SRPK3 – SRSF protein kinase 3 in Homo sapiens [Q9UPE1]

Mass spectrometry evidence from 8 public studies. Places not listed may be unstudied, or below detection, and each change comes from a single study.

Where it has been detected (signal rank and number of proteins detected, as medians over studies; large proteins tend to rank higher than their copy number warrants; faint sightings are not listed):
bronchial epithelial cells [no. 310 of 3700 (1 study)]
placental villi [no. 700 of 3200 (1 study)]
placental villi (Homo sapiens with Zika virus) [no. 770 of 3200 (1 study)]
skeletal muscle [no. 1700 of 5100 (1 study)]
soleus muscle [no. 2700 of 5800 (1 study)]
hCMEC/D3 cells [no. 2300 of 3200 (1 study)]
SEM cells [no. 4400 of 8100 (1 study)]

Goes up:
differentiation day 1 (24 h) vs proliferating myoblasts (day -1), in immortalized human KM155C25 skeletal muscle satellite cells: 1.6× (n=3)
differentiation day 2 (48 h) vs proliferating myoblasts (day -1), in immortalized human KM155C25 skeletal muscle satellite cells: 2.6× (n=3)
differentiation day 3 (72 h) vs proliferating myoblasts (day -1), in immortalized human KM155C25 skeletal muscle satellite cells: 4.2× (n=3)
differentiation day 4 (96 h) vs proliferating myoblasts (day -1), in immortalized human KM155C25 skeletal muscle satellite cells: 4.8× (n=3)
IGF1 supplementation vs none, day 3 of differentiation, in primary human myotubes differentiated in culture from skeletal muscle myoblasts in serum-free medium: 2× (n=4)
IGF1 supplementation vs none, day 10 of differentiation, in primary human myotubes differentiated in culture from skeletal muscle myoblasts in serum-free medium: 1.7× (n=4)
day 10 vs day 1 of differentiation, with IGF1, in primary human myotubes differentiated in culture from skeletal muscle myoblasts in serum-free medium: 2.2× (n=4)